== Bos taurus AS3MT (Arsenic (+3 oxidation state) methyltransferase) ==

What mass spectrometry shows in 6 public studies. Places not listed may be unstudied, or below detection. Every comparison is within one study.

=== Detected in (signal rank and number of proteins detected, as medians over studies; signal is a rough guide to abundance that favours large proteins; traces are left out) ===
testis | no. 740 of 4400 (1 study)
kidney | no. 1600 of 5200 (1 study)
submandibular gland | no. 1500 of 3100 (1 study)
anterior pituitary | no. 1800 of 3800 (1 study)
arcuate nucleus | no. 2500 of 4300 (1 study)

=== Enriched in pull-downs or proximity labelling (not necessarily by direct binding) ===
anti-alpha4s pull-down vs OX8 control antibody pull-down [immunoprecipitates from bovine testis]: 55× (n=4)